# COQ11 – MIOREX complex component 2, Saccharomyces cerevisiae

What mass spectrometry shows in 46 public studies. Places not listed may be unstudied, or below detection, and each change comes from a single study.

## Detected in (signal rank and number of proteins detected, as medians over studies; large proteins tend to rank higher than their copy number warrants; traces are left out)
  cultured cells; rank 1900 of 3600 (38 studies, middle half 1500 to 2200)

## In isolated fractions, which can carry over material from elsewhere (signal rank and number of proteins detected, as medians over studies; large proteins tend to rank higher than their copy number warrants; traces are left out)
  cultured cells, mitochondria; rank 370 of 2100 (4 studies, 240 to 1000)
  cultured cells, carbonate-washed membranes; rank 490 of 2900 (1 study)
  cultured cells, crude membranes; rank 920 of 3500 (1 study)

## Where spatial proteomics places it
  mitochondrion; yeast cells

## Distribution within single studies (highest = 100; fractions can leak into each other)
  fractions of cultured cells: carbonate-washed membranes 100, ER membranes, Rtn1 immunoisolation 98, crude membranes 54, whole 28
  fractions of cultured cells: 3,000 g pellet 100, 1,000 g pellet 81, 6,000 g pellet 24

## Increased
  tunicamycin (4 h) vs untreated — wild-type Saccharomyces cerevisiae cells grown in SCD medium — 2.6x (n=4)
  tunicamycin (4 h) vs untreated, in rpn4 deletion cells — wild-type Saccharomyces cerevisiae cells grown in SCD medium — 1.8x (n=4)
  nitrogen limitation (C/N 30) vs carbon limitation — Saccharomyces cerevisiae chemostat cultures at dilution rate 0.2 per hour — 1.6x (n=2)
  nitrogen limitation (C/N 50) vs carbon limitation — Saccharomyces cerevisiae chemostat cultures at dilution rate 0.2 per hour — 2x (n=2)
  nitrogen limitation (C/N 115) vs carbon limitation — Saccharomyces cerevisiae chemostat cultures at dilution rate 0.2 per hour — 2.2x (n=2)
  2 ug/ml tunicamycin (3 h) vs untreated — whole-cell homogenate of Saccharomyces cerevisiae (strain SSY122) cells grown in SCD medium — 2.2x (n=3)
  ethanol vs glucose as carbon source, wild type — Saccharomyces cerevisiae cells — 2.5x (n=4)

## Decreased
  2 h recovery vs YPE growth, wild type — Saccharomyces cerevisiae cells — 1.7x (n=3)
  desiccated and rehydrated soluble fraction vs total lysate — clarified lysate of Saccharomyces cerevisiae BY4742 cells from log-phase culture — 1.5x (n=3)

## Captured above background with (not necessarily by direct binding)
  ALFA-tagged Lcb1 lacking transmembrane helix 1 pull-down vs untagged control pull-down — anti-ALFA pull-downs from Saccharomyces cerevisiae cells — 9.2x (n=3)
  DestniID-Odc1 proximity labeling vs empty-vector control — streptavidin pull-downs of desthiobiotin-labeled proteins from Saccharomyces cerevisiae cells — 2.6x (n=3)